Caenorhabditis elegans icd-2 (Nascent polypeptide-associated complex subunit alpha)

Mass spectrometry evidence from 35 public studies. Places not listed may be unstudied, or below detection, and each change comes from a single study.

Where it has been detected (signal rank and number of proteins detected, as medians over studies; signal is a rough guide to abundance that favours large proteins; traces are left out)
- embryo | rank 60 of 1900 (1 study)
- gonad | rank 86 of 2500 (1 study)
- whole organism | rank 140 of 4100 (6 studies, 110 to 230)
- L4 larva | rank 160 of 3800 (2 studies, 150 to 160)
- adult worm | rank 110 of 2100 (1 study)
- whole animal | rank 170 of 4300 (5 studies, 79 to 340)
- whole body | rank 200 of 4900 (10 studies, middle half 170 to 220)
- whole worm | rank 130 of 1400 (1 study)
- dauer larva | rank 210 of 3100 (1 study)
- intestine | rank 200 of 2100 (1 study)
- larva | rank 290 of 3300 (1 study)
- germline | rank 160 of 720 (1 study)
- young adult | rank 370 of 3000 (4 studies, 200 to 1800)

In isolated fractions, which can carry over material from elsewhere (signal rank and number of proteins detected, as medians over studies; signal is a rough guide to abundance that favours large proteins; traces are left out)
- whole-animal lysate, soluble fraction | rank 100 of 4000 (1 study)
- L4 larva, mitochondria | rank 140 of 5900 (1 study)
- whole animal, polysomes | rank 120 of 2900 (1 study)
- larva, soluble fraction | rank 87 of 790 (1 study)
- whole animal, insoluble fraction | rank 360 of 3900 (1 study)
- whole-animal lysate, insoluble fraction | rank 760 of 2700 (1 study)

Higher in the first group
- day 5 vs day 1 of adulthood, wild type [whole adult C. elegans worms]: 2.2x (n=4)
- daf-2(e1370) vs wild type, both at day 15 of adulthood [whole adult C. elegans worms]: 1.8x (n=4)
- tif-1A RNAi vs control RNAi at adult day 12 [whole adult Caenorhabditis elegans worms fed E. coli HT115]: 1.7x (n=5)

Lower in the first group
- adult day 10 vs adult day 1 [single whole adult Caenorhabditis elegans worms]: 1.6x (n=10)
- adult day 5 vs adult day 1 [single whole adult Caenorhabditis elegans worms]: 1.6x (n=11)
- day 6 vs day 0, wild type [insoluble protein aggregates from Caenorhabditis elegans]: 2.2x (n=3)
- day 15 vs day 1 of adulthood, wild type [whole adult C. elegans worms]: 1.7x (n=4)
- adult day 12 vs adult day 2, both control RNAi [whole adult Caenorhabditis elegans worms fed E. coli HT115]: 1.9x (n=5)

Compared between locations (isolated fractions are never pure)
- gonad vs intestine, single-worm tissue [Caenorhabditis elegans]: 2.4x higher (n=6)
- gonad vs intestine [Caenorhabditis elegans]: 2.7x higher (n=3)

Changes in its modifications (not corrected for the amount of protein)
- K124 ubiquitination (diGly remnant on lysine) (V6CKR1): rpn-6 RNAi vs empty-vector RNAi [whole day-5 adult Caenorhabditis elegans worms]: 3.3x lower (n=3)